**LOC100815533 Imidazole glycerol phosphate synthase hisHF, Glycine max**

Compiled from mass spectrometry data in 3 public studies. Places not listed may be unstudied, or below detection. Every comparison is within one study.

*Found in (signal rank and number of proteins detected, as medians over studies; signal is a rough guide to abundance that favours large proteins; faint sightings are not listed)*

seed [#1100 of 3500 (1 study)]
radicle [#1000 of 3100 (1 study)]
leaf [#1900 of 7200 (1 study)]